## Headspace volatiles of Alpinia malaccensis rhizome from Indonesia

Thin slices of Alpinia malaccensis rhizome, grown in Indonesia, were warmed in sealed vials. The volatile compounds released into the headspace were trapped on a solid-phase microextraction fibre and identified by gas chromatography–mass spectrometry. This relative of galangal is one of several lesser-used ginger-family spices in the region.

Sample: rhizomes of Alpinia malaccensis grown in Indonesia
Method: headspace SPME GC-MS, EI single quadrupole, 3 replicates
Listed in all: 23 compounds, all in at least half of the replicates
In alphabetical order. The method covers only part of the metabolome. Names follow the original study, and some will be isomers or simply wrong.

| name | found in |
| --- | --- |
| 2,7,7-Trimethylbicyclo[2.2.1]heptan-2-ol | 3/3 |
| alpha-Cubebene | 2/3 |
| alpha-Phellandrene | 3/3 |
| alpha-Pinene | 3/3 |
| alpha-Terpineol | 3/3 |
| beta-Bisabolene | 3/3 |
| beta-Myrcene | 3/3 |
| beta-Pinene | 3/3 |
| Camphene | 3/3 |
| cis-beta-Ocimene | 3/3 |
| Cyclohexane, 1-ethenyl-1-methyl-2,4-bis(1-methylethenyl)- | 3/3 |
| Eucalyptol | 3/3 |
| Fenchol | 3/3 |
| Fenchone | 3/3 |
| gamma-Muurolene | 3/3 |
| Isoledene | 2/3 |
| Limonene | 3/3 |
| Naphthalene, 1,2,3,5,6,8a-hexahydro-4,7-dimethyl-1-(1-methylethyl)- | 3/3 |
| Neral | 3/3 |
| o-Cymene | 3/3 |
| Terpinolene | 3/3 |
| trans-alpha-Bergamotene | 3/3 |
| trans-beta-Ocimene | 3/3 |

The list is made up almost entirely of terpenes: monoterpenes such as the pinenes, camphene, limonene, the ocimenes, eucalyptol and fenchone, and sesquiterpenes such as beta-bisabolene and trans-alpha-bergamotene. The aldehyde neral, a component of citral, is also present. Sesquiterpene names given as long systematic formulas come from library spectral matching and should be treated as tentative.